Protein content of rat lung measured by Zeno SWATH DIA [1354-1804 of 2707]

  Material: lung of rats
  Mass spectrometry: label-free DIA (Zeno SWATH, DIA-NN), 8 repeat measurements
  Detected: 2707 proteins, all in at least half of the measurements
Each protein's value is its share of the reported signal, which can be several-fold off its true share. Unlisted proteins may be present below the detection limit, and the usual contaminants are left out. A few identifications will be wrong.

Gene	Description	Amount (ppm)	Found in
Glul	Glutamine synthetase	77	8/8
Smc3	Structural maintenance of chromosomes protein 3	77	8/8
Samm50	Sorting and assembly machinery component 50 homolog	77	8/8
Farp1	FERM, ARHGEF and pleckstrin domain-containing protein 1	77	8/8
Pcbd1	Pterin-4-alpha-carbinolamine dehydratase	77	8/8
P4ha1	Prolyl 4-hydroxylase subunit alpha-1	76	8/8
Nudt2	Bis(5'-nucleosyl)-tetraphosphatase [asymmetrical]	76	8/8
Ppp1r14a	Protein phosphatase 1 regulatory subunit 14A	76	8/8
Ptpn23	Tyrosine-protein phosphatase non-receptor type 23	76	8/8
Celf2	CUGBP Elav-like family member 2	76	8/8
Ybx3	Y-box-binding protein 3	76	8/8
Naxd	ATP-dependent (S)-NAD(P)H-hydrate dehydratase	76	8/8
Stim1	Stromal interaction molecule 1	75	8/8
Limd1	LIM domain-containing protein 1	75	8/8
Nolc1	Nucleolar and coiled-body phosphoprotein 1	75	8/8
Vps25	Vacuolar protein-sorting-associated protein 25	75	8/8
Grb2	Growth factor receptor-bound protein 2	75	8/8
Rab27b	Ras-related protein Rab-27B	75	8/8
Exoc5	Exocyst complex component 5	75	8/8
Tsc22d4	TSC22 domain family protein 4	75	8/8
Ptbp3	Polypyrimidine tract-binding protein 3	74	8/8
Cept1	Choline/ethanolaminephosphotransferase 1	74	8/8
Sdcbp	Syntenin-1	74	8/8
Pfkp	ATP-dependent 6-phosphofructokinase, platelet type	74	8/8
Pdcd4	Programmed cell death protein 4	74	8/8
Ubtf	Nucleolar transcription factor 1	74	8/8
Ptgr1	Prostaglandin reductase 1	74	8/8
Slc34a2	Sodium-dependent phosphate transport protein 2B	74	8/8
Septin12	Septin-12	73	5/8
Rab11fip1	Rab11 family-interacting protein 1	73	8/8
Eif5b	Eukaryotic translation initiation factor 5B	73	8/8
Uba5	Ubiquitin-like modifier-activating enzyme 5	73	8/8
Plcd1	1-phosphatidylinositol 4,5-bisphosphate phosphodiesterase delta-1	72	8/8
Ddx46	Probable ATP-dependent RNA helicase DDX46	72	8/8
Mtarc2	Mitochondrial amidoxime reducing component 2	72	8/8
Pla2g15	Lysosomal phospholipase A and acyltransferase	72	8/8
Rmdn2	Regulator of microtubule dynamics protein 2	72	8/8
Acot7	Cytosolic acyl coenzyme A thioester hydrolase	72	8/8
Tollip	Toll-interacting protein	72	8/8
Rock1	Rho-associated protein kinase 1	72	8/8
Smu1	WD40 repeat-containing protein SMU1	72	8/8
Wbp11	WW domain-binding protein 11	72	8/8
Ube2z	Ubiquitin-conjugating enzyme E2 Z	71	8/8
Csde1	Cold shock domain-containing protein E1	71	8/8
Ncln	BOS complex subunit NCLN	71	8/8
Ddx21	Nucleolar RNA helicase 2	71	8/8
Specc1l	Cytospin-A	71	8/8
Vamp7	Vesicle-associated membrane protein 7	71	8/8
Pcnp	PEST proteolytic signal-containing nuclear protein	71	8/8
Ap3m1	AP-3 complex subunit mu-1	71	8/8
Slc39a4	Zinc transporter ZIP4	70	8/8
Tm9sf2	Transmembrane 9 superfamily member 2	70	8/8
Skic8	Superkiller complex protein 8	70	8/8
Map1b	Microtubule-associated protein 1B	70	8/8
Gstt1	Glutathione S-transferase theta-1	70	8/8
Tpr	Nucleoprotein TPR	70	8/8
Fahd2a	Oxaloacetate tautomerase Fahd2a, mitochondrial	70	8/8
Opa1	Dynamin-like GTPase OPA1, mitochondrial	70	8/8
Ddx4	Probable ATP-dependent RNA helicase DDX4	69	8/8
Gar1	H/ACA ribonucleoprotein complex subunit 1	69	8/8
Pacs1	Phosphofurin acidic cluster sorting protein 1	69	8/8
Efnb1	Ephrin-B1	69	8/8
Gpd1	Glycerol-3-phosphate dehydrogenase [NAD(+)], cytoplasmic	69	8/8
Acbd3	Golgi resident protein GCP60	69	8/8
Abhd12	Lysophosphatidylserine lipase ABHD12	69	8/8
Strn	Striatin	69	8/8
Pnpo	Pyridoxine-5'-phosphate oxidase	69	8/8
Tmod2	Tropomodulin-2	69	7/8
Abca17	ATP-binding cassette sub-family A member 17	69	8/8
Hexa	Beta-hexosaminidase subunit alpha	68	8/8
Sec14l2	SEC14-like protein 2	68	8/8
Ncstn	Nicastrin	68	8/8
Wipf1	WAS/WASL-interacting protein family member 1	68	8/8
Ttgn1	Trans-Golgi network integral membrane protein TGN38	68	8/8
Naga	Alpha-N-acetylgalactosaminidase	68	8/8
Arhgef2	Rho guanine nucleotide exchange factor 2	68	8/8
Ndufa9	NADH dehydrogenase [ubiquinone] 1 alpha subcomplex subunit 9, mitochondrial	68	8/8
Aifm1	Apoptosis-inducing factor 1, mitochondrial	68	8/8
Gstm7	Glutathione S-transferase Mu 7	67	8/8
Ag2	Uncharacterized protein C11orf96 homolog	67	8/8
Smarca4	SWI/SNF-related matrix-associated actin-dependent regulator of chromatin subfamily A member 4	67	8/8
Ufl1	E3 UFM1-protein ligase 1	67	8/8
Hgs	Hepatocyte growth factor-regulated tyrosine kinase substrate	67	8/8
Vps45	Vacuolar protein sorting-associated protein 45	67	8/8
Bsg	Basigin	67	8/8
Lrrc57	Leucine-rich repeat-containing protein 57	67	8/8
Mt-atp8	ATP synthase F(0) complex subunit 8	67	6/8
Prepl	Prolyl endopeptidase-like	67	8/8
Lrpprc	Leucine-rich PPR motif-containing protein, mitochondrial	67	8/8
Stk39	STE20/SPS1-related proline-alanine-rich protein kinase	67	8/8
Rab31	Ras-related protein Rab-31	67	8/8
Pcca	Propionyl-CoA carboxylase alpha chain, mitochondrial	67	8/8
Parp1	Poly [ADP-ribose] polymerase 1	67	8/8
Pde12	2',5'-phosphodiesterase 12	66	8/8
Gpt	Alanine aminotransferase 1	66	8/8
Plcb3	1-phosphatidylinositol 4,5-bisphosphate phosphodiesterase beta-3	66	8/8
Atxn10	Ataxin-10	66	8/8
Acsm5	Acyl-coenzyme A synthetase ACSM5, mitochondrial	66	7/8
Akr1b7	Aldo-keto reductase family 1 member B7	66	8/8
Ppp2r5b	Serine/threonine-protein phosphatase 2A 56 kDa regulatory subunit beta isoform	66	8/8
Gsk3b	Glycogen synthase kinase-3 beta	66	8/8
Nenf	Neudesin	66	8/8
Derpc	Decreased expression in renal and prostate cancer protein	66	8/8
Tpp2	Tripeptidyl-peptidase 2	66	8/8
Slco2a1	Solute carrier organic anion transporter family member 2A1	65	8/8
Ptprc	Receptor-type tyrosine-protein phosphatase C	65	8/8
Clasp2	CLIP-associating protein 2	65	8/8
Fah	Fumarylacetoacetase	65	8/8
Fahd1	Oxaloacetate tautomerase FAHD1, mitochondrial	65	8/8
Npl	N-acetylneuraminate lyase	65	8/8
Ufm1	Ubiquitin-fold modifier 1	65	8/8
Secisbp2	Selenocysteine insertion sequence-binding protein 2	65	6/8
Poglut3	Protein O-glucosyltransferase 3	65	8/8
Rpa2	Replication protein A 32 kDa subunit	65	8/8
Mapre3	Microtubule-associated protein RP/EB family member 3	65	8/8
Gss	Glutathione synthetase	65	8/8
Prkag1	5'-AMP-activated protein kinase subunit gamma-1	64	8/8
Prpsap2	Phosphoribosyl pyrophosphate synthase-associated protein 2	64	8/8
Plgrkt	Plasminogen receptor (KT)	64	8/8
Cpt1a	Carnitine O-palmitoyltransferase 1, liver isoform	64	8/8
Hmgcl	Hydroxymethylglutaryl-CoA lyase, mitochondrial	64	8/8
Dctn4	Dynactin subunit 4	64	8/8
Epb41l5	Band 4.1-like protein 5	64	8/8
Rhob	Rho-related GTP-binding protein RhoB	64	8/8
Ccdc22	Coiled-coil domain-containing protein 22	64	8/8
Tap1	Antigen peptide transporter 1	64	8/8
Cdc5l	Cell division cycle 5-like protein	64	8/8
Sdhd	Succinate dehydrogenase [ubiquinone] cytochrome b small subunit, mitochondrial	64	8/8
Fcgrt	IgG receptor FcRn large subunit p51	64	8/8
Man2a1	Alpha-mannosidase 2	64	8/8
Nop58	Nucleolar protein 58	64	8/8
Cryab	Alpha-crystallin B chain	64	8/8
Stambp	STAM-binding protein	64	8/8
Urod	Uroporphyrinogen decarboxylase	63	8/8
Myadm	Myeloid-associated differentiation marker	63	8/8
Mapk12	Mitogen-activated protein kinase 12	63	8/8
Rab9a	Ras-related protein Rab-9A	63	8/8
Etfdh	Electron transfer flavoprotein-ubiquinone oxidoreductase, mitochondrial	63	8/8
Chd5	Chromodomain-helicase-DNA-binding protein 5	62	8/8
Arfip2	Arfaptin-2	62	7/8
Tomm70	Mitochondrial import receptor subunit TOM70	62	8/8
Preb	Guanine nucleotide-exchange factor SEC12	62	8/8
Ufd1	Ubiquitin recognition factor in ER-associated degradation protein 1	62	8/8
Slc3a2	Amino acid transporter heavy chain SLC3A2	62	8/8
Arfgap3	ADP-ribosylation factor GTPase-activating protein 3	62	8/8
Plcb4	1-phosphatidylinositol 4,5-bisphosphate phosphodiesterase beta-4	62	8/8
Mpp2	MAGUK p55 subfamily member 2	62	8/8
Dcps	m7GpppX diphosphatase	61	8/8
Nt5e	5'-nucleotidase	61	8/8
Pmpca	Mitochondrial-processing peptidase subunit alpha	61	8/8
Palmd	Palmdelphin	61	8/8
Ndufs6	NADH dehydrogenase [ubiquinone] iron-sulfur protein 6, mitochondrial	61	8/8
Trappc1	Trafficking protein particle complex subunit 1	61	8/8
Bckdha	2-oxoisovalerate dehydrogenase subunit alpha, mitochondrial	61	8/8
Gpx4	Phospholipid hydroperoxide glutathione peroxidase	61	8/8
Bles03	UPF0696 protein C11orf68 homolog	61	8/8
Aak1	AP2-associated protein kinase 1	61	8/8
Ift80	Intraflagellar transport protein 80 homolog	61	8/8
Aldh16a1	Aldehyde dehydrogenase family 16 member A1	61	8/8
Ckmt1	Creatine kinase U-type, mitochondrial	61	7/8
Ndufs2	NADH dehydrogenase [ubiquinone] iron-sulfur protein 2, mitochondrial	61	8/8
Slmap	Sarcolemmal membrane-associated protein	61	8/8
Ilf2	Interleukin enhancer-binding factor 2	60	8/8
Bin1	Myc box-dependent-interacting protein 1	60	8/8
Yap1	Transcriptional coactivator YAP1	60	8/8
Glrx	Glutaredoxin-1	60	8/8
Ssrp1	FACT complex subunit SSRP1	60	8/8
Stxbp2	Syntaxin-binding protein 2	60	8/8
Celf1	CUGBP Elav-like family member 1	60	8/8
Rnf146	E3 ubiquitin-protein ligase RNF146	60	8/8
Mrc2	C-type mannose receptor 2	60	8/8
Hbs1l	HBS1-like protein	59	8/8
Ppm1a	Protein phosphatase 1A	59	8/8
Strn3	Striatin-3	59	8/8
Cacna2d1	Voltage-dependent calcium channel subunit alpha-2/delta-1	59	8/8
Epb41l1	Band 4.1-like protein 1	59	8/8
Acy3	N-acyl-aromatic-L-amino acid amidohydrolase (carboxylate-forming)	59	8/8
Stat5b	Signal transducer and activator of transcription 5B	59	8/8
Pdlim3	PDZ and LIM domain protein 3	59	8/8
Pdcl3	Phosducin-like protein 3	59	8/8
Ndrg2	Protein NDRG2	59	8/8
Ampd2	AMP deaminase 2	59	8/8
Atad1	Outer mitochondrial transmembrane helix translocase	58	8/8
Larp7	La-related protein 7	58	8/8
Ampd1	AMP deaminase 1	58	7/8
Irgm	Immunity-related GTPase family M protein	58	8/8
Suox	Sulfite oxidase, mitochondrial	58	8/8
Fis1	Mitochondrial fission 1 protein	58	8/8
Elp1	Elongator complex protein 1	58	8/8
Zranb2	Zinc finger Ran-binding domain-containing protein 2	58	8/8
Slc27a1	Long-chain fatty acid transport protein 1	58	8/8
Gnb4	Guanine nucleotide-binding protein subunit beta-4	58	8/8
Cpped1	Serine/threonine-protein phosphatase CPPED1	58	8/8
Psmb8	Proteasome subunit beta type-8	57	8/8
Letm1	Mitochondrial proton/calcium exchanger protein	57	8/8
U2af1l4	Splicing factor U2AF 26 kDa subunit	57	8/8
Ccs	Copper chaperone for superoxide dismutase	57	8/8
Synpo2	Synaptopodin-2	57	8/8
Ube2d2	Ubiquitin-conjugating enzyme E2 D2	57	8/8
Gnai1	Guanine nucleotide-binding protein G(i) subunit alpha-1	57	8/8
Lrpap1	Alpha-2-macroglobulin receptor-associated protein	57	8/8
Aldh3b1	Aldehyde dehydrogenase family 3 member B1	57	8/8
Lgmn	Legumain	57	8/8
Hdhd2	Haloacid dehalogenase-like hydrolase domain-containing protein 2	57	8/8
Csad	Cysteine sulfinic acid decarboxylase	57	8/8
Sirpa	Tyrosine-protein phosphatase non-receptor type substrate 1	57	8/8
Mcfd2	Multiple coagulation factor deficiency protein 2 homolog	57	8/8
Ubxn11	UBX domain-containing protein 11	56	8/8
Plcg2	1-phosphatidylinositol 4,5-bisphosphate phosphodiesterase gamma-2	56	8/8
Aebp1	Adipocyte enhancer-binding protein 1	56	8/8
Cops3	COP9 signalosome complex subunit 3	56	8/8
Edc4	Enhancer of mRNA-decapping protein 4	56	8/8
Tgfbr3	Transforming growth factor beta receptor type 3	56	8/8
Rab4b	Ras-related protein Rab-4B	56	8/8
Dnajc5	DnaJ homolog subfamily C member 5	56	8/8
Farsa	Phenylalanine--tRNA ligase alpha subunit	56	8/8
P08932	T-kininogen 2	56	8/8
Asns	Asparagine synthetase [glutamine-hydrolyzing]	56	8/8
Trip10	Cdc42-interacting protein 4	56	8/8
Epn1	Epsin-1	56	8/8
Tmed7	Transmembrane emp24 domain-containing protein 7	56	8/8
Pcyt1a	Choline-phosphate cytidylyltransferase A	56	8/8
Edf1	Endothelial differentiation-related factor 1	56	8/8
Atp2b3	Plasma membrane calcium-transporting ATPase 3	56	7/8
Cds2	Phosphatidate cytidylyltransferase 2	55	7/8
Bzw2	eIF5-mimic protein 1	55	8/8
Prkcz	Protein kinase C zeta type	55	8/8
Galt	Galactose-1-phosphate uridylyltransferase	55	8/8
Ppm1b	Protein phosphatase 1B	55	8/8
Cog7	Conserved oligomeric Golgi complex subunit 7	55	7/8
Prpf6	Pre-mRNA-processing factor 6	55	8/8
Ccdc93	Coiled-coil domain-containing protein 93	55	8/8
Tap2	Antigen peptide transporter 2	55	8/8
Psip1	PC4 and SFRS1-interacting protein	55	8/8
Ero1a	ERO1-like protein alpha	55	8/8
Man2c1	Alpha-mannosidase 2C1	55	8/8
Necap1	Adaptin ear-binding coat-associated protein 1	55	8/8
Ppme1	Protein phosphatase methylesterase 1	54	8/8
Acat2	Acetyl-CoA acetyltransferase, cytosolic	54	8/8
Txn2	Thioredoxin, mitochondrial	54	8/8
Vcam1	Vascular cell adhesion protein 1	54	8/8
Arglu1	Arginine and glutamate-rich protein 1	54	7/8
Smarcd2	SWI/SNF-related matrix-associated actin-dependent regulator of chromatin subfamily D member 2	54	8/8
Chordc1	Cysteine and histidine-rich domain-containing protein 1	54	8/8
Grm5	Metabotropic glutamate receptor 5	54	8/8
Mat2b	Methionine adenosyltransferase 2 subunit beta	54	8/8
Vcpip1	Deubiquitinating protein VCPIP1	54	8/8
Pc	Pyruvate carboxylase, mitochondrial	54	8/8
Spr	Sepiapterin reductase	54	8/8
Dnah7	Dynein axonemal heavy chain 7	54	7/8
Ppt1	Palmitoyl-protein thioesterase 1	54	8/8
Hpgd	15-hydroxyprostaglandin dehydrogenase [NAD(+)]	53	8/8
Nol3	Nucleolar protein 3	53	8/8
Aox3	Aldehyde oxidase 3	53	8/8
Gnl3	Guanine nucleotide-binding protein-like 3	53	7/8
Ftl1	Ferritin light chain 1	53	8/8
Ctsl	Procathepsin L	53	8/8
Pdxp	Chronophin	53	8/8
Tubg1	Tubulin gamma-1 chain	53	8/8
Ocln	Occludin	53	8/8
Gucy1a2	Guanylate cyclase soluble subunit alpha-2	52	8/8
Nln	Neurolysin, mitochondrial	52	8/8
Plcg1	1-phosphatidylinositol 4,5-bisphosphate phosphodiesterase gamma-1	52	8/8
Nfia	Nuclear factor 1 A-type	52	8/8
Nup210	Nuclear pore membrane glycoprotein 210	52	8/8
Bag1	BAG family molecular chaperone regulator 1	52	8/8
Slc27a5	Long-chain fatty acid transport protein 5	52	5/8
Grpel1	GrpE protein homolog 1, mitochondrial	52	8/8
Wbp2	WW domain-binding protein 2	52	8/8
Gphn	Gephyrin	52	8/8
Nrdc	Nardilysin	52	8/8
Ppp5c	Serine/threonine-protein phosphatase 5	52	8/8
Tmlhe	Trimethyllysine dioxygenase, mitochondrial	52	8/8
Abcb7	Iron-sulfur clusters transporter ABCB7, mitochondrial	52	7/8
Gls	Glutaminase kidney isoform, mitochondrial	52	8/8
Ccdc47	PAT complex subunit CCDC47	52	8/8
Emc2	ER membrane protein complex subunit 2	52	8/8
Acsl3	Fatty acid CoA ligase Acsl3	51	7/8
Arhgap27	Rho GTPase-activating protein 27	51	7/8
Ada	Adenosine deaminase	51	8/8
Ptma	Prothymosin alpha	51	8/8
Atp6v1c1	V-type proton ATPase subunit C 1	51	8/8
Hmox2	Heme oxygenase 2	51	8/8
Ide	Insulin-degrading enzyme	51	8/8
Atg3	Ubiquitin-like-conjugating enzyme ATG3	51	8/8
Kif2a	Kinesin-like protein KIF2A	51	8/8
Ago2	Protein argonaute-2	51	8/8
Prkaa1	5'-AMP-activated protein kinase catalytic subunit alpha-1	51	8/8
Washc1	WASH complex subunit 1	51	7/8
Cd74	H-2 class II histocompatibility antigen gamma chain	51	8/8
Galm	Galactose mutarotase	51	8/8
Mccc2	Methylcrotonoyl-CoA carboxylase beta chain, mitochondrial	51	8/8
Asl	Argininosuccinate lyase	50	8/8
Gak	Cyclin-G-associated kinase	50	8/8
Adrm1	Proteasomal ubiquitin receptor ADRM1	50	8/8
Rpl29	Large ribosomal subunit protein eL29	50	8/8
Cnrip1	CB1 cannabinoid receptor-interacting protein 1	50	8/8
Nagk	N-acetyl-D-glucosamine kinase	50	8/8
Mgll	Monoglyceride lipase	50	8/8
Vps28	Vacuolar protein sorting-associated protein 28 homolog	50	8/8
Hmbs	Porphobilinogen deaminase	50	8/8
Khk	Ketohexokinase	50	8/8
Mpc1	Mitochondrial pyruvate carrier 1	50	7/8
Enoph1	Enolase-phosphatase E1	50	8/8
Pkn2	Serine/threonine-protein kinase N2	50	8/8
Ppp6c	Serine/threonine-protein phosphatase 6 catalytic subunit	50	8/8
Gusb	Beta-glucuronidase	50	8/8
Brox	BRO1 domain-containing protein BROX	50	8/8
Fabp1	Fatty acid-binding protein, liver	50	7/8
Nploc4	Nuclear protein localization protein 4 homolog	50	8/8
Mrpl37	Large ribosomal subunit protein mL37	50	5/8
Fnbp1l	Formin-binding protein 1-like	49	8/8
Oga	Protein O-GlcNAcase	49	8/8
Serpinb10	Serpin B10	49	8/8
Itpr1	Inositol 1,4,5-trisphosphate-gated calcium channel ITPR1	49	8/8
F13a1	Coagulation factor XIII A chain	49	8/8
Synpo	Synaptopodin	49	8/8
Sparcl1	SPARC-like protein 1	49	8/8
Mpi	Mannose-6-phosphate isomerase	49	8/8
Aldh1a2	Retinal dehydrogenase 2	49	8/8
Rexo2	Oligoribonuclease, mitochondrial	49	8/8
Bpnt1	3'(2'),5'-bisphosphate nucleotidase 1	49	8/8
Lipa	Lysosomal acid lipase/cholesteryl ester hydrolase	49	8/8
Lgals3bp	Galectin-3-binding protein	49	8/8
Golga4	Golgin subfamily A member 4	49	8/8
Nmes1	Normal mucosa of esophagus-specific gene 1 protein	49	8/8
Cfd	Complement factor D	49	8/8
Trappc4	Trafficking protein particle complex subunit 4	49	8/8
Exoc3	Exocyst complex component 3	49	8/8
Lpcat1	Lysophosphatidylcholine acyltransferase 1	48	8/8
Arhgap29	Rho GTPase-activating protein 29	48	8/8
Yipf4	Protein YIPF4	48	8/8
Akap7	A-kinase anchor protein 7 isoforms delta and gamma	48	8/8
Rab12	Ras-related protein Rab-12	48	8/8
Mccc1	Methylcrotonoyl-CoA carboxylase subunit alpha, mitochondrial	48	8/8
Chmp5	Charged multivesicular body protein 5	48	8/8
Rbm3	RNA-binding protein 3	48	8/8
Bax	Apoptosis regulator BAX	48	8/8
Kpna1	Importin subunit alpha-5	48	8/8
Fbxo7	F-box only protein 7	48	8/8
Dynlt1	Dynein light chain Tctex-type 1	48	8/8
Ubxn1	UBX domain-containing protein 1	48	8/8
Prkra	Interferon-inducible double-stranded RNA-dependent protein kinase activator A	48	8/8
F12	Coagulation factor XII	48	8/8
Tkfc	Triokinase/FMN cyclase	48	8/8
Gabarapl2	Gamma-aminobutyric acid receptor-associated protein-like 2	47	8/8
Lgals9	Galectin-9	47	7/8
Rab8b	Ras-related protein Rab-8B	47	8/8
Uba3	NEDD8-activating enzyme E1 catalytic subunit	47	8/8
Cyp20a1	Cytochrome P450 20A1	47	7/8
Gripap1	GRIP1-associated protein 1	47	8/8
Washc2	WASH complex subunit 2	47	8/8
Faf2	FAS-associated factor 2	47	8/8
Aspa	Aspartoacylase	47	8/8
Atp6v0a1	V-type proton ATPase 116 kDa subunit a 1	47	8/8
Stx7	Syntaxin-7	47	8/8
Cdk5rap2	CDK5 regulatory subunit-associated protein 2	47	7/8
Eif1a	Eukaryotic translation initiation factor 1A	47	8/8
Tmem11	Transmembrane protein 11, mitochondrial	47	8/8
Usp15	Ubiquitin carboxyl-terminal hydrolase 15	47	8/8
Stx4	Syntaxin-4	47	8/8
Ddc	Aromatic-L-amino-acid decarboxylase	47	8/8
Ublcp1	Ubiquitin-like domain-containing CTD phosphatase 1	47	8/8
Cpn1	Carboxypeptidase N catalytic chain	46	8/8
Synj2bp	Synaptojanin-2-binding protein	46	8/8
Pip4k2a	Phosphatidylinositol 5-phosphate 4-kinase type-2 alpha	46	8/8
Ptprf	Receptor-type tyrosine-protein phosphatase F	46	8/8
Bin2	Bridging integrator 2	46	8/8
Gatm	Glycine amidinotransferase, mitochondrial	46	7/8
Nr3c1	Glucocorticoid receptor	46	8/8
Gfpt1	Glutamine--fructose-6-phosphate aminotransferase [isomerizing] 1	46	8/8
Adprh	ADP-ribosylhydrolase ARH1	46	8/8
Akt1	RAC-alpha serine/threonine-protein kinase	46	8/8
Exoc7	Exocyst complex component 7	46	8/8
Rraga	Ras-related GTP-binding protein A	46	8/8
Casp6	Caspase-6	46	8/8
Siae	Sialate O-acetylesterase	46	8/8
Ei24	Etoposide-induced protein 2.4 homolog	46	8/8
Cpt2	Carnitine O-palmitoyltransferase 2, mitochondrial	46	8/8
Ephx2	Bifunctional epoxide hydrolase 2	45	8/8
Slc44a1	Choline transporter-like protein 1	45	8/8
Plbd2	Putative phospholipase B-like 2	45	8/8
Lnpep	Leucyl-cystinyl aminopeptidase	45	8/8
Fmr1	Fragile X messenger ribonucleoprotein 1	45	8/8
Fen1	Flap endonuclease 1	45	8/8
Map2k2	Dual specificity mitogen-activated protein kinase kinase 2	45	8/8
Fuca1	Tissue alpha-L-fucosidase	45	8/8
Col12a1	Collagen alpha-1(XII) chain	45	8/8
Ltbp1	Latent-transforming growth factor beta-binding protein 1	45	8/8
Msra	Mitochondrial peptide methionine sulfoxide reductase	45	8/8
Ugt1a1	UDP-glucuronosyltransferase 1A1	45	8/8
Scfd1	Sec1 family domain-containing protein 1	44	8/8
Mri1	Methylthioribose-1-phosphate isomerase	44	8/8
Acap2	Arf-GAP with coiled-coil, ANK repeat and PH domain-containing protein 2	44	8/8
Sfr1	Swi5-dependent recombination DNA repair protein 1 homolog	44	8/8
Acaca	Acetyl-CoA carboxylase 1	44	8/8
Aimp2	Aminoacyl tRNA synthase complex-interacting multifunctional protein 2	44	8/8
Lrrfip1	Leucine-rich repeat flightless-interacting protein 1	44	8/8
Gne	Bifunctional UDP-N-acetylglucosamine 2-epimerase/N-acetylmannosamine kinase	44	7/8
Mapk8ip3	C-Jun-amino-terminal kinase-interacting protein 3	44	8/8
Unc45a	Protein unc-45 homolog A	43	8/8
Exoc8	Exocyst complex component 8	43	8/8
Cacna1a	Voltage-dependent P/Q-type calcium channel subunit alpha-1A	43	7/8
Nudt3	Diphosphoinositol polyphosphate phosphohydrolase 1	43	8/8
Fam107b	Protein FAM107B	43	8/8
Srp54	Signal recognition particle subunit SRP54	43	8/8
Trappc13	Trafficking protein particle complex subunit 13	43	8/8
Nes	Nestin	43	8/8
Klc4	Kinesin light chain 4	43	8/8
Ensa	Alpha-endosulfine	43	7/8
Arfgap2	ADP-ribosylation factor GTPase-activating protein 2	43	8/8
Prpsap1	Phosphoribosyl pyrophosphate synthase-associated protein 1	43	8/8
Tnnt3	Troponin T, fast skeletal muscle	43	8/8
Arfgef1	Brefeldin A-inhibited guanine nucleotide-exchange protein 1	43	8/8
Cyb5r1	NADH-cytochrome b5 reductase 1	43	8/8
Mat1a	S-adenosylmethionine synthase isoform type-1	43	8/8
Tdo2	Tryptophan 2,3-dioxygenase	43	8/8
Map1s	Microtubule-associated protein 1S	43	8/8
Mcpt10	Granzyme-like protein 2	43	8/8
Fdx1	Adrenodoxin, mitochondrial	43	4/8
Pawr	PRKC apoptosis WT1 regulator protein	43	8/8
P20767	Ig lambda-2 chain C region	43	5/8
Ppp1r2	Protein phosphatase inhibitor 2	42	8/8
Itm2b	Integral membrane protein 2B	42	8/8
Timm44	Mitochondrial import inner membrane translocase subunit TIM44	42	8/8
Mapkapk3	MAP kinase-activated protein kinase 3	42	8/8
Emc8	ER membrane protein complex subunit 8	42	8/8
Hsd11b2	11-beta-hydroxysteroid dehydrogenase type 2	42	7/8
Tmod1	Tropomodulin-1	42	8/8
Sh3kbp1	SH3 domain-containing kinase-binding protein 1	42	8/8
Ubr4	E3 ubiquitin-protein ligase UBR4	42	8/8
Uchl3	Ubiquitin carboxyl-terminal hydrolase isozyme L3	42	8/8
Atp7a	Copper-transporting ATPase 1	42	5/8
Dcxr	L-xylulose reductase	42	8/8
Gimap8	GTPase IMAP family member 8	42	8/8
Cc2d1b	Coiled-coil and C2 domain-containing protein 1B	42	8/8
Evl	Ena/VASP-like protein	42	8/8
Nudt9	ADP-ribose pyrophosphatase, mitochondrial	41	8/8
Ndufb1	NADH dehydrogenase [ubiquinone] 1 beta subcomplex subunit 1	41	4/8
Kif1c	Kinesin-like protein KIF1C	41	8/8
Vti1b	Vesicle transport through interaction with t-SNAREs homolog 1B	41	8/8
Tfrc	Transferrin receptor protein 1	41	8/8
Vac14	Protein VAC14 homolog	41	8/8
Erc2	ERC protein 2	41	8/8
Acsl4	Long-chain-fatty-acid--CoA ligase 4	41	8/8
Pfn2	Profilin-2	41	8/8
Sf3a2	Splicing factor 3A subunit 2	41	8/8
Fmo5	Flavin-containing monooxygenase 5	41	7/8
Snf8	Vacuolar-sorting protein SNF8	41	8/8
Tmem33	Transmembrane protein 33	41	8/8
F9	Coagulation factor IX	40	8/8